**Tspyl4 (Testis-specific Y-encoded-like protein 4) in Mus musculus [Q8VD63]**

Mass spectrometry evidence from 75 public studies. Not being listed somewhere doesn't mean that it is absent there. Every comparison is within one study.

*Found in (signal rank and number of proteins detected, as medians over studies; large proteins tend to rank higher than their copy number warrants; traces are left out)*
- midbrain | rank 2000 of 5100 (1 study)
- forebrain excitatory neurons | rank 2000 of 4700 (1 study)
- primary neurons | rank 2900 of 9200 (1 study)
- thalamus | rank 3100 of 8800 (1 study)
- hypothalamus | rank 2600 of 6300 (5 studies, 2000 to 4000)
- retina | rank 2700 of 6700 (4 studies, 2400 to 3800)
- cortical neurons | rank 3400 of 7700 (2 studies, 3100 to 3700)
- dorsal root ganglion | rank 3700 of 8800 (2 studies, 3300 to 4100)
- hippocampal neurons | rank 3400 of 7300 (2 studies, 3200 to 3600)
- hippocampus | rank 3400 of 6700 (9 studies, middle half 3400 to 3500)
- brain | rank 3400 of 6300 (22 studies, middle half 3100 to 4100)
- cerebral cortex | rank 3700 of 6700 (6 studies, 3000 to 4400)
- corpus callosum | rank 3200 of 5100 (2 studies, 2400 to 4000)
- MIN6 cells | rank 4200 of 8300 (1 study)
- nucleus accumbens | rank 3500 of 5400 (1 study)
- prefrontal cortex | rank 3500 of 5100 (3 studies, 1900 to 4200)
- cerebellum | rank 4200 of 6600 (5 studies, 2800 to 4400)
- cortex | rank 4400 of 6700 (1 study)
- striatum | rank 4700 of 7200 (4 studies, 2700 to 5200)
- pancreatic islets | rank 5300 of 8500 (2 studies, 4700 to 5900)

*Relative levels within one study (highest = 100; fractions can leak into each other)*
- brain 100, kidney 28, liver 24

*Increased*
- mouse MBEC4 brain microvascular endothelial cells | low arginine vs normal arginine medium, both with DMSO | 2.6-fold (n=3)
- neocortex lysate of CD-1 mice | E15.5 vs E14 | 1.8-fold (n=3)

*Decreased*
- primary cortical neurons cultured from E16.5 C57BL/6 mouse embryos | NMDA-induced chemical LTD vs untreated | 1.7-fold (n=4)
- cultured early preimplantation embryos of mice | cycloheximide (12 h) vs untreated (12 h) | 2.8-fold (n=2)
- mouse MBEC4 brain microvascular endothelial cells | GCN2iB vs DMSO, in low arginine medium | 2-fold (n=3)
- sorted male germ cells from mouse testis | early diplotene vs late pachytene spermatocytes | 1.6-fold (n=3)

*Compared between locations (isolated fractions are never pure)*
- Mus musculus | kidney vs brain | 3.7-fold lower (n=2)
- Mus musculus | liver vs brain | 4.3-fold lower (n=2)

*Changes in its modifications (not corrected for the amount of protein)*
- S116 phosphorylation (Q8VD63): quiescent primary lung fibroblasts from mice, grown to confluence in culture | 32 °C vs 37 °C, both in 350 mOsm/l medium | 1.6-fold higher (n=2)
- S397 phosphorylation (Q8VD63): cultured hippocampal neurons from mouse embryos (DIV21) | high KCl (56 mM, 5 min) vs low KCl (5.6 mM, 5 min) | 2-fold lower (n=4)